== Proteins in exomeres from the conditioned medium of human DiFi colorectal cancer cells in 2D culture (rows 1–487 of 1463) ==

Exomeres are small non-vesicular extracellular nanoparticles, and they are separated from vesicles by high-speed ultracentrifugation. Here they were purified from the serum-free conditioned medium of DiFi colorectal cancer cells grown on plates. The extracellular vesicles had first been removed by ultracentrifugation.

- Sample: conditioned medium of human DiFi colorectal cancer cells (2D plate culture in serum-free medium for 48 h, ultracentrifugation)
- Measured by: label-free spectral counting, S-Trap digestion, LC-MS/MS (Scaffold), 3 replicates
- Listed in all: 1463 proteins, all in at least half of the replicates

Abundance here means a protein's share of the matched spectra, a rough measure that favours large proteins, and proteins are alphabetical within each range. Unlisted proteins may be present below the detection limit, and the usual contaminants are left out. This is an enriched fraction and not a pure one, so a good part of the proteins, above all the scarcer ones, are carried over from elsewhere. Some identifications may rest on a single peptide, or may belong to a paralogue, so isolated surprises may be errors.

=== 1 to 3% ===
- FASN
- TGFBI
- VCP

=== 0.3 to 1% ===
- ACLY
- ACTB
- ACTN1
- ACTN4
- AGRN
- AHCY
- ALDH1A1
- ALDOA
- AOC1
- APEH
- CLTC
- EEF1A1
- EEF2
- ENO1
- FAT1
- FLNA
- FLNB
- GAPDH
- GPI
- H2BC21
- H2BC4
- H4C1
- HSP90AA1
- HSP90AB1
- HSPA8
- HSPG2
- IPO5
- IQGAP1
- KPNB1
- LAMA5
- LAMB1
- LAMC1
- LANCL2
- LDHA
- LDHB
- MYH14
- MYH9
- PCSK9
- PKM
- PLOD3
- QSOX1
- SERPINE2
- SNRNP200
- SPTAN1
- SPTBN1
- THBS1
- TKT
- TLN1
- TUBB
- TUBB4A
- TUBB4B
- UBA1
- XRCC6

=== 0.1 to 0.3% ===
- AARS1
- ACAA2
- ACTBL2
- ACTR2
- ACTR3
- ALDOC
- AP1B1
- AP1G1
- AP2A1
- AP2B1
- APP
- ASS1
- ATIC
- CAND1
- CAP1
- CAPN1
- CCT2
- CCT3
- CCT5
- CCT7
- CCT8
- CDH17
- CEMIP
- CLSTN1
- CLSTN2
- CLSTN3
- COCH
- COPB1
- COPB2
- COPG1
- CSE1L
- CTSA
- CTSC
- CTSD
- CTSH
- CUL1
- CUL4B
- CYFIP1
- DDB1
- DHX9
- DNPEP
- DPEP1
- DPYSL2
- DYNC1H1
- ECH1
- ECM1
- ECPAS
- EEF1G
- EGFR
- EIF3A
- EIF3B
- EIF3C
- EIF3E
- EIF3L
- EML4
- EPRS1
- EXT2
- FRAS1
- GANAB
- GARS1
- GART
- GDI2
- GFPT1
- GGH
- GLG1
- GMPS
- GSN
- GUSB
- H3C15
- HEXA
- HEXB
- HSP90B1
- HSPA1A
- HSPA4
- HSPA5
- HSPD1
- HSPH1
- HUWE1
- IARS1
- IDE
- IDH1
- ILF2
- ILF3
- IPO7
- JAG1
- KARS1
- KIF5B
- KRT18
- KRT19
- KRT8
- LAMA3
- LCP1
- LGALS3BP
- LGMN
- LMNA
- LY75
- ME1
- MET
- MTHFD1
- NAGLU
- NAMPT
- NAPRT
- NARS1
- NCBP1
- NCKAP1
- NCL
- NME1
- NME2
- NPEPPS
- NPM1
- P4HB
- PA2G4
- PABPC1
- PAICS
- PDCD6IP
- PDIA3
- PDIA4
- PFAS
- PGD
- PGK1
- PLEC
- PLOD1
- PNP
- PPP2R1A
- PREP
- PRMT1
- PRMT5
- PRPF8
- PSAP
- PSMA1
- PSMA2
- PSMA3
- PSMA4
- PSMA5
- PSMA6
- PSMA7
- PSMB1
- PSMB2
- PSMB3
- PSMB4
- PSMB5
- PSMB6
- PSMB7
- PSMB8
- PSMD2
- PYGB
- PYGL
- RACK1
- RARS1
- RNPEP
- RPLP0
- RRM1
- RUVBL1
- RUVBL2
- SEC23A
- SF3B1
- SF3B3
- SMC1A
- SMC3
- SND1
- SORD
- ST14
- STAG2
- STIP1
- TARS1
- TCP1
- TFRC
- TINAGL1
- TNPO1
- TPP1
- TPP2
- TRYP
- TUBA1A
- TUBA1B
- TUBA1C
- TUBA4A
- TUBB3
- TXNRD1
- UBR4
- UGDH
- UGP2
- UPF1
- USP7
- USP9X
- VARS1
- VCL
- VIL1
- VPS35
- VWA2
- XPO1
- XRCC5
- YWHAB
- YWHAE
- YWHAG
- YWHAQ
- YWHAZ

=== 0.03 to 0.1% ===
- ACO1
- ACY1
- ADAM10
- ADSL
- AKR1C3
- ALDH16A1
- AP1M1
- AP1M2
- AP2A2
- AP2M1
- APLP2
- ARPC1B
- ARPC2
- ARPC3
- ATP5F1B
- ATP6V1A
- ATRN
- BLMH
- BMP4
- CAD
- CAPZA1
- CAPZA2
- CAPZB
- CARM1
- CARS1
- CASK
- CAT
- CCT4
- CCT6A
- CFL1
- CKMT1A
- CLIC1
- CNDP2
- CNOT1
- COPA
- COPS2
- COPS3
- COPS4
- CORO1B
- CORO1C
- CTNNB1
- CUL4A
- DARS1
- DDX39B
- DHX15
- DLD
- DNAJB11
- DPP3
- DPP7
- DPP9
- DSP
- EFTUD2
- EIF2S3
- EIF3D
- EIF3F
- EIF3H
- EIF3M
- EIF4A1
- EIF4A3
- EPCAM
- ERP44
- EXT1
- FBP1
- FH
- FKBP4
- FOCAD
- G6PD
- GAA
- GAS6
- GBA1
- GCLC
- GLA
- GLB1
- GLUD1
- GMDS
- GNPDA1
- GOT1
- GOT2
- GPS1
- GRN
- GSPT1
- GSR
- GSS
- H1-4
- H2AC11
- H2AC6
- H2AX
- H3-3A
- HDAC2
- HEPH
- HK1
- HK2
- HMGB1
- HNRNPC
- HNRNPD
- HNRNPK
- HNRNPL
- HNRNPU
- HNRNPUL2
- IMPDH2
- IPO9
- ITGA6
- JUP
- KL
- KLC1
- KPNA3
- KPNA4
- LAMA2
- LAMC2
- LAP3
- LFNG
- LGALS4
- LRP1
- LRP6
- LTA4H
- LTBP1
- MACROH2A1
- MAN2B1
- MARS1
- MAT2A
- MCM2
- MCM4
- MCM6
- MDH2
- MGAT5
- MTREX
- MYL6
- MYO6
- NAA25
- NADSYN1
- NAE1
- NAP1L4
- NEU1
- NIBAN2
- NIF3L1
- NPNT
- NRDC
- NRP2
- NSFL1C
- NT5C2
- NUCB1
- NUMA1
- OLFM4
- OPLAH
- PABPC4
- PCBP1
- PCNA
- PDIA6
- PEPD
- PFKL
- PGM2L1
- PLS1
- PLXNB2
- POLR2A
- PPA1
- PPIA
- PPP1CA
- PRDX1
- PRDX2
- PRDX4
- PRDX5
- PRPF19
- PSMC1
- PSMC2
- PSMC3
- PSMC5
- PSMC6
- PSMD1
- PSMD12
- PSMD13
- PSMD3
- PSMD5
- PSMD6
- PSMD7
- PTPRK
- QARS1
- QPCT
- RAN
- RBBP4
- RBBP7
- RCC2
- RNH1
- RPA1
- RPIA
- RPS16
- RPS3
- RPSA
- SART3
- SDCBP
- SEC23B
- SEC24C
- SELENBP1
- SEMA3A
- SEMA5A
- SEPTIN11
- SEPTIN2
- SEPTIN7
- SEPTIN9
- SERPINB1
- SET
- SFN
- SGSH
- SMOC1
- SMS
- SNRPD1
- SPINT1
- SRPX2
- SSB
- STAG1
- STRAP
- THOC2
- TLN2
- TNPO3
- TOP1
- TOP2B
- TPI1
- TPR
- TSN
- TSNAX
- TTLL12
- UBA2
- UGGT1
- USP14
- USP5
- VBP1
- VPS13C
- VPS26A
- WARS1
- WDR1
- WDR77
- XPNPEP1
- XPO5
- XRN2
- YBX1
- YWHAH

The top of the list resembles published exomere cargo, led by fatty acid synthase, VCP, TGFBI, HSP90 and the metabolic enzymes ALDH1A1, transketolase and glucose-6-phosphate isomerase. Basement-membrane proteins such as perlecan (HSPG2), agrin and laminins also rank high. These may co-sediment as large extracellular complexes rather than being exomere cargo.